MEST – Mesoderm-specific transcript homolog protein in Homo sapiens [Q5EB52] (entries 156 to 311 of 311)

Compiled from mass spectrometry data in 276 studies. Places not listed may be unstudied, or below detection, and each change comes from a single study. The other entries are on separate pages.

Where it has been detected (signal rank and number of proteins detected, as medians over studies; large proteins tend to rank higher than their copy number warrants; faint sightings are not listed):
- HepG2 cells — rank 4900 of 8400 (4 studies, 4400 to 5200)
- pancreatic islets — rank 4400 of 6900 (1 study)
- ovarian tumor — rank 4700 of 7700 (2 studies, 3700 to 5700)
- MCF10A cells — rank 4900 of 8300 (2 studies, 3600 to 6300)
- iPSC-derived macrophages — rank 5200 of 9100 (1 study)
- Huh7 cells (Homo sapiens with MERS coronavirus) — rank 4600 of 6900 (1 study)
- DLD-1 cells — rank 5400 of 9300 (2 studies, 5100 to 5800)
- retinal pigment epithelium — rank 4800 of 7100 (1 study)
- synovial membrane — rank 4700 of 7000 (1 study)
- BT-20 cells — rank 5100 of 8100 (1 study)
- EA.hy926 cells — rank 5100 of 7900 (2 studies, 4500 to 5700)
- HAP1 cells — rank 4900 of 7100 (1 study)
- colorectal tumor — rank 5500 of 8000 (2 studies, 4200 to 6800)
- leukemic stem/progenitor cells — rank 5500 of 7800 (1 study)
- head and neck squamous cell carcinoma tumor — rank 6000 of 9200 (1 study)
- D283 Med cells — rank 6300 of 9600 (1 study)
- HT-29 cells — rank 6200 of 9100 (3 studies, 1700 to 6200)
- MDA-MB-231 cells — rank 6400 of 9300 (2 studies, 6200 to 6500)
- lung — rank 6500 of 9800 (2 studies, 5600 to 7500)
- MDA-MB-468 cells — rank 7500 of 11000 (1 study)

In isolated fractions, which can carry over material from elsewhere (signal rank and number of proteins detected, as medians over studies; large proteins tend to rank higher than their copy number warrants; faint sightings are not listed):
- SK-N-AS cells, plasma membrane — rank 44 of 4400 (1 study)
- rhabdomyosarcoma cells, membranes — rank 130 of 4500 (1 study)
- HPDE6-C7 cells, cell-derived extracellular matrix — rank 80 of 570 (1 study)
- lung, extracellular matrix — rank 66 of 320 (1 study)
- neuroblastoma xenograft, plasma membrane — rank 510 of 4500 (1 study)
- MRC-5 cells, membranes — rank 430 of 2800 (1 study)
- amniotic fluid, extracellular vesicles — rank 580 of 4100 (2 studies, 460 to 700)
- IMR-90 cells, insoluble fraction — rank 810 of 7300 (1 study)
- ascites, extracellular vesicles — rank 630 of 2900 (1 study)
- myoblasts, membranes — rank 720 of 3000 (1 study)
- iPSC-derived cardiac fibroblast matrix, decellularized extracellular matrix — rank 1200 of 5700 (1 study)

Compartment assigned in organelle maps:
- endoplasmic reticulum — MRC-5 cells, liver, SGBS adipocytes, CFBE41o- cells

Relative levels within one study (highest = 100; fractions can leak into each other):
- HCC1187 cells 100, BT-549 cells 67, SK-BR-3 cells 54, HCC1937 cells 46, down to HCC70 cells 27
- HCC38 cells 100, MDA-MB-157 cells 61, MCF7 cells 28, HCC1143 cells 25, down to CAL-51 cells 14
- cortical neurons 100, neural progenitor cells 79, induced pluripotent stem cells 14
- hepatic stellate cells 100, liver sinusoidal endothelial cells 10, hepatocytes 9
- KARPAS-45 cells 100, PEER cells 51, COG-LL-355h cells 45, NALL-1 cells 37, down to COG-LL-394h cells 10
- SU.86.86 cells 100, TT cells 51, COR-L24 cells 50, KYSE-270 cells 41
- iPSC-derived endothelial cells 100, induced pluripotent stem cells 30, HUVEC 3
- fractions of trophectoderm stem cells: nanovesicles 100, extracellular vesicles 24, whole 12
- SK-N-AS cells 100, CAL-33 cells 12
- adipocytes 100, white adipose tissue 55, stromal vascular fraction 34
- SNU-182 cells 100, HLE cells 19, Huh7 cells 16, PH5CH hepatocytes 11, down to HuH-1 cells 2
- SNU-182 cells 100, HLE cells 19, Huh7 cells 16, PH5CH cells 11, down to HuH-1 cells 2
- astrocytes 100, GIN28 cells 91, GIN8 cells 54, GIN31 cells 22
- GIN28 cells membranes 100, astrocytes membranes 51, GIN8 cells membranes 38, GIN31 cells membranes 18
- A2780 cells 100, OVSAHO cells 26, NIH:OVCAR-3 cells 3, KURAMOCHI cells 3, down to IGROV1 cells 1
- MOLM-16 cells 100, NOMO-1 cells 44, K562 cells 32
- fractions of MDA-MB-231 cells: motile vesicles 100, large extracellular vesicles 64, blebbisomes 56, small extracellular vesicles 15

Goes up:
- 22Rv1 prostate cancer cells vs benign RWPE-1 cells, both in MEM — human 22Rv1 prostate cancer cells vs human RWPE-1 benign prostate epithelial cells — 5.3-fold (n=3)
- doxycycline-induced EWSR1-FLI1 knockdown vs untreated — human A673 Ewing sarcoma cells with doxycycline-inducible EWSR1-FLI1 shRNA — 2.3-fold (n=3)
- osteogenic induction for 14 days vs growth medium (day 0), mock control cells — human ASC/TERT1 adipose-derived mesenchymal stem cells carrying an empty vector — quantified only in mock day 14 (n=3)
- osteogenic induction for 14 days vs growth medium (day 0), control shRNA cells — human ASC/TERT1 adipose-derived mesenchymal stem cells carrying a control shRNA vector — quantified only in shCtrl day 14 (n=3)
- alpha variant SARS-CoV-2 (7 days) vs not infected — human Calu-3 lung adenocarcinoma cells — 1.3-fold (n=3)
- development group (neonates and infants) vs children and adults — brain microvessels isolated from post-mortem human cortex — 3.4-fold (n=10)
- day 25 vs day 0 of differentiation — human cerebral organoids derived from stem cells — 2.2-fold (n=4)
- day 43 vs day 0 of differentiation — human cerebral organoids derived from stem cells — 1.8-fold (n=4)
- day 70 vs day 0 of differentiation — human cerebral organoids derived from stem cells — 1.8-fold (n=4)
- day 120 vs day 0 of differentiation — human cerebral organoids derived from stem cells — 1.6-fold (n=4)
- doxycycline-induced EWSR1-FLI1 knockdown vs untreated — human CHLA-10 Ewing sarcoma cells with doxycycline-inducible EWSR1-FLI1 shRNA — 1.8-fold (n=3)
- rosiglitazone vs solvent control — adipocytes differentiated in culture from stromal vascular fraction cells of human subcutaneous adipose tissue — 6.5-fold (n=7)
- embryoid body differentiation vs undifferentiated stem cells — embryoid bodies differentiated from human H9 embryonic stem cells vs human H9 embryonic stem cells — 1.6-fold (n=3)
- embryoid body differentiation vs undifferentiated stem cells — embryoid bodies differentiated from human HS980 embryonic stem cells vs human HS980 embryonic stem cells — 1.8-fold (n=3)
- hypoxia (1% O2, 1 week) vs normoxia (21% O2) — human HEK293 wild-type cells — 1.5-fold (n=3)
- replicative senescent vs proliferative — NP-40-insoluble fraction of human IMR90 lung fibroblasts — 1.6-fold (n=4)
- replicative senescent vs proliferative, both ATP-supplemented — NP-40-insoluble fraction of human IMR90 lung fibroblasts — 1.6-fold (n=4)
- replicative senescent vs proliferative — total lysate of human IMR90 lung fibroblasts — 1.6-fold (n=4)
- Inflachromene (5 days) vs untreated — proliferative early-passage human IMR90 lung fibroblasts — 1.7-fold (n=3)
- serum starvation (0.01% FBS, 1 day) vs complete medium — proliferative early-passage human IMR90 lung fibroblasts — 1.5-fold (n=3)
- Ngn2-induced neurons (18 days) vs hiPSCs — human hiPSC-derived Ngn2-induced neurons vs human hiPSCs — 5.2-fold (n=2)
- day 6 vs day 0 of neuronal differentiation — H9 human embryonic stem cells differentiating into induced neurons by NGN2 induction — 1.3-fold (n=2)
- day 8 vs day 0 of neuronal differentiation — H9 human embryonic stem cells differentiating into induced neurons by NGN2 induction — 1.6-fold (n=2)
- day 10 vs day 0 of neuronal differentiation — H9 human embryonic stem cells differentiating into induced neurons by NGN2 induction — 2-fold (n=2)
- day 12 vs day 0 of neuronal differentiation — H9 human embryonic stem cells differentiating into induced neurons by NGN2 induction — 2.1-fold (n=2)
- FAM134A/C double knockout vs wild type — day-12 induced neurons derived from human H9 embryonic stem cells — 1.3-fold (n=3)
- day 60 vs day 5 of maturation, cTnC D65A mutant — human iPSC-derived cardiomyocytes — 4.1-fold (n=3)
- iPSC-derived endothelial cells (day 21) vs undifferentiated iPSCs — human iPSC-derived endothelial cells vs human induced pluripotent stem cells — 3.4-fold (n=3)
- day 17 of differentiation vs day 0 — human induced pluripotent stem cells differentiated into keratinocytes in culture — 5.8-fold (n=5)
- day 7 of neuronal differentiation vs undifferentiated iPSCs — human KOLF2.1J iPSCs differentiated into neurons in culture — 1.7-fold (n=5)
- day 4 of differentiation vs day 0 iPSCs — human Ff-I01 iPSCs differentiated into hepatocyte-like cells in 2D culture — 2.2-fold (n=2)
- day 7 of differentiation vs day 0 iPSCs — human Ff-I01 iPSCs differentiated into hepatocyte-like cells in 2D culture — 5.6-fold (n=3)
- day 9 of differentiation vs day 0 iPSCs — human Ff-I01 iPSCs differentiated into hepatocyte-like cells in 2D culture — 3.3-fold (n=3)
- day 11 of differentiation vs day 0 iPSCs — human Ff-I01 iPSCs differentiated into hepatocyte-like cells in 2D culture — 2.3-fold (n=3)
- day 13 of differentiation vs day 0 iPSCs — human Ff-I01 iPSCs differentiated into hepatocyte-like cells in 2D culture — 1.7-fold (n=3)
- hypoxia (1% O2, 48 h) then 5-day normoxic recovery vs normoxia at day 25 — iPSC-derived kidney organoids at day 25 of differentiation — 1.7-fold (n=4)
- compound T (48 h) vs DMSO — human LNCaP cells — 2.1-fold (n=3)
- day 15 of differentiation vs day 0, wild type — human LUHMES cells differentiated towards neurons in culture — 10-fold (n=3)
- CL1-5 cell line vs CL1-0 cell line — membrane proteins from human lung adenocarcinoma cell lines — quantified only in CL1-5 (n=3)
- day 2 vs day 0 of adipogenic induction, no inhibitor — human mesenchymal stem cells during induced adipogenic differentiation — 2.9-fold (n=3)
- doxycycline-induced EWSR1-FLI1 knockdown vs untreated — human MHH-ES-1 Ewing sarcoma cells with doxycycline-inducible EWSR1-FLI1 shRNA — 3.1-fold (n=3)
- neural progenitor cells vs pluripotent stem cells — neural progenitor cells differentiated from human induced pluripotent stem cells vs human induced pluripotent stem cells — 4.4-fold (n=6)
- EZH2 inhibitor vs DMSO — human OCI-Ly18 diffuse large B cell lymphoma cells — 1.9-fold (n=4)
- DOT1L inhibitor plus EZH2 inhibitor vs DMSO — human OCI-Ly18 diffuse large B cell lymphoma cells — 2.6-fold (n=4)
- day 59 duct-like organoids vs day 13 pancreatic progenitors — pancreatic cells differentiated in vitro from human embryonic stem cell line HUES8 — 5-fold (n=3)
- PC3 prostate cancer cells vs benign RWPE-1 cells, both in MEM — human PC3 prostate cancer cells vs human RWPE-1 benign prostate epithelial cells — 2.5-fold (n=3)
- olaparib plus abiraterone (24 h) vs untreated — patient-derived organoids from metastatic prostate cancer (line B110L) — 3-fold (n=2)
- olaparib plus abiraterone vs olaparib alone (24 h) — patient-derived organoids from metastatic prostate cancer (line B110L) — 3.3-fold (n=2)
- day 3 vs day 0 of neuronal induction, 2D culture — human ReNcell neural stem cells differentiated into neurons — 1.8-fold (n=2)
- day 8 vs day 0 of neuronal induction, 2D culture — human ReNcell neural stem cells differentiated into neurons — 1.6-fold (n=2)
- day 18 vs day 0 of neuronal induction, 2D culture — human ReNcell neural stem cells differentiated into neurons — 1.4-fold (n=2)
- day 3 vs day 0 of neuronal induction, 3D culture — human ReNcell neural stem cells differentiated into neurons — 1.5-fold (n=2); this study has 2 more such comparisons
- palbociclib alone (enlarged) vs palbociclib plus Torin1 for 6 days — human RPE1 cells arrested in G1 with palbociclib — 1.5-fold (n=3)
- 10 µM TBBPA vs DMSO (8 days) — in vitro differentiated human SGBS adipocytes — 2.3-fold (n=4)
- 10 µM TCBPA vs DMSO (8 days) — in vitro differentiated human SGBS adipocytes — 1.8-fold (n=4)
- differentiated vs undifferentiated, wild type — human SH-SY5Y neuroblastoma cells — quantified only in Diff WT (n=3)
- FT671 vs DMSO, undifferentiated — human SH-SY5Y neuroblastoma cells — quantified only in Undiff FT671 (n=3)
- 1 day vs 0 min of differentiation — human pluripotent stem cells differentiating into cerebral organoids — 1.3-fold (n=4)
- 4 days vs 0 min of differentiation — human pluripotent stem cells differentiating into cerebral organoids — 1.6-fold (n=4)
- 8 days vs 0 min of differentiation — human pluripotent stem cells differentiating into cerebral organoids — 2-fold (n=4)
- FB23-2 (8 µM, 24 h) vs DMSO — patient-derived SU-DIPGXIII diffuse midline glioma cells — 2.4-fold (n=3)
- aging vs control — human WI-38 fibroblast cells — 2-fold

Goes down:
- term vs second trimester gestation — extracellular vesicles isolated from human amniotic fluid — 6-fold (n=6)
- SARS-CoV-2 infection vs mock — primary human brain astrocytes cultured from healthy cortical tissue — 1.5-fold (n=3)
- HIV-1 and SARS-CoV-2 co-infection vs mock — primary human brain astrocytes cultured from healthy cortical tissue — 1.8-fold (n=3)
- triple-negative breast tumor vs matched adjacent non-tumor tissue — surgically resected breast tissue from patients with triple-negative breast cancer — 7.5-fold (n=9)
- hESC-macrophage engraftment vs no macrophages, day 3 — engineered cardiac microtissues from human embryonic stem cell-derived cardiomyocytes and fibroblasts — 2-fold (n=7)
- hESC-macrophage engraftment vs no macrophages, day 14 — engineered cardiac microtissues from human embryonic stem cell-derived cardiomyocytes and fibroblasts — 2.9-fold (n=9)
- 14 days of differentiation (PBS) vs undifferentiated — human neural stem cells differentiated in culture for 14 days vs human neural stem cells in culture — 1.8-fold (n=3)
- 5 µM FRB56 vs untreated — patient-derived GNS166 glioma stem cells cultured as adherent neural stem cell cultures — 1.6-fold (n=4)
- gefitinib-resistant HCC827/GR vs parental HCC827 — human HCC827 lung adenocarcinoma cells — 3.3-fold (n=3)
- 25 µM mitragynine (24 h) vs DMSO vehicle — human HT-29 colorectal adenocarcinoma cells — 2.2-fold (n=5)
- 50 µM mitragynine (24 h) vs DMSO vehicle — human HT-29 colorectal adenocarcinoma cells — 1.7-fold (n=5)
- induced hepatocytes vs iPSCs, both control — induced hepatocytes differentiated from human iPSCs in culture vs human induced pluripotent stem cells — 1.7-fold (n=5)
- day 40 neurons vs undifferentiated iPSCs — human iPSC-derived NGN2-induced glial-free excitatory neurons (igNeurons) differentiated from iPSCs — 1.6-fold (n=3)
- passage 0 vs day 17 of differentiation — human induced pluripotent stem cells differentiated into keratinocytes in culture — 1.9-fold (n=5)
- day 14 of neuronal differentiation vs undifferentiated iPSCs — human KOLF2.1J iPSCs differentiated into neurons in culture — 1.8-fold (n=5)
- day 21 of neuronal differentiation vs undifferentiated iPSCs — human KOLF2.1J iPSCs differentiated into neurons in culture — 1.6-fold (n=5)
- PUM2 siRNA vs non-targeting siRNA — human KGN granulosa tumor cells — 1.7-fold (n=3)
- ruxolitinib vs untreated, both in hypoxia (1% O2) — mitochondria isolated from human MCF-7 cells — 2.4-fold
- tamoxifen-resistant (TAMR) vs parental, both serum-starved and unstimulated — human MCF7 breast cancer cells — 1.6-fold (n=3)
- long-term estrogen-deprived (LTED) cells in their own estrogen-free medium vs parental cells in normal medium — human MCF7 breast cancer cells — 2-fold (n=3)
- long-term estrogen deprivation vs parental regular medium — human MCF7 breast cancer cells — 1.5-fold (n=3)
- PMA (96 h) vs untreated — human MO3.13 oligodendroglial cell line — 1.5-fold (n=3)
- PMA vs untreated — human MO3.13 oligodendroglial cell line — 2.1-fold (n=3)
- IGF1 supplementation vs none, day 5 of differentiation — primary human myotubes differentiated in culture from skeletal muscle myoblasts in serum-free medium — 1.9-fold (n=4)
- IGF1 supplementation vs none, day 7 of differentiation — primary human myotubes differentiated in culture from skeletal muscle myoblasts in serum-free medium — 1.5-fold (n=4)
- IGF1 supplementation vs none, day 9 of differentiation — primary human myotubes differentiated in culture from skeletal muscle myoblasts in serum-free medium — 1.6-fold (n=4)
- IGF1 supplementation vs none, day 10 of differentiation — primary human myotubes differentiated in culture from skeletal muscle myoblasts in serum-free medium — 1.5-fold (n=4)
- day 10 vs day 1 of differentiation, with IGF1 — primary human myotubes differentiated in culture from skeletal muscle myoblasts in serum-free medium — 1.9-fold (n=4)
- MZ1-resistant vs parental — human SUM159 breast cancer cells — 23-fold (n=4)
- SW620 vs SW480 cells — human SW620 colorectal adenocarcinoma cells vs human SW480 colorectal adenocarcinoma cells — 1.8-fold (n=3)
- day 60 vs day 40 — intact dorsal forebrain-enriched telencephalic organoids grown from human H9 embryonic stem cells — 1.8-fold (n=3)

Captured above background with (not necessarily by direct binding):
- N-terminally FLAG-HA-tagged FAM98A pull-down vs parental cells without construct — anti-FLAG pull-downs from human HEK Flp-In T-REx 293 cells — 2.2-fold (n=3)
- IFNAR2-TurboID vs Lyn11-GFP-TurboID, both with IFN-α2 for 20 min — streptavidin pull-downs of biotinylated proteins from human MRC-5/hTERT lung fibroblasts expressing TurboID fusions — 3.4-fold (n=3)
- surface-biotinylated capture vs control capture, hypoxia — streptavidin pull-downs from patient-derived glioblastoma culture U3017MG — quantified only in Surface hypoxia (n=3)
- GFP-WDR34 wild type pull-down vs GFP alone — GFP-trap pull-downs from human RPE1 WDR34-knockout cells stably expressing GFP-tagged proteins, after DSP cross-linking — 2.3-fold (n=3)
- miniTurbo-mCherry-p62 proximity labelling vs mCherry-p62 without miniTurbo — streptavidin pull-downs of biotinylated proteins from human RPE1 cells stably expressing mCherry-p62 — 3-fold (n=4)
- OB-b3 probe (1 µM) vs null probe (20 µM) — biotin-azide Neutravidin pull-downs of photo-crosslinked probe-labelled proteins from human SJSA-1 cells — 4-fold (n=4)
- PP-2 probe (5 µM) vs null probe (20 µM) — biotin-azide Neutravidin pull-downs of photo-crosslinked probe-labelled proteins from human SJSA-1 cells — 4.3-fold (n=4)

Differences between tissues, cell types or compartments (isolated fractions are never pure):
- primary adipocytes vs stromal vascular fraction — Homo sapiens — 2.7-fold higher (n=7)
- density fraction 7 (mitochondria-enriched EVs) vs fraction 4 (endo-lysosomal-enriched EVs) — extracellular vesicles isolated by density gradient from postmortem brain tissue of individuals with Alzheimer's disease — 2-fold higher (n=8)
- hepatic stellate cells vs hepatocytes — Homo sapiens — 11-fold higher (n=3)
- HUVECs vs iPSCs — Homo sapiens — 8.7-fold lower (n=3)
- KURAMOCHI vs OVSAHO cells — Homo sapiens — 8.6-fold lower (n=6)
- CD44-negative GLAST-negative oligodendrocyte-like cells vs CD44-positive GLAST-positive astrocyte-like cells — sorted cells of the IDH1-mutant astrocytoma-derived line LGG275 after growth factor withdrawal — 2.2-fold higher (n=3)
- MoVes vs small EVs — extracellular vesicles from human MDA-MB-231 breast cancer cells — 6.8-fold higher (n=3)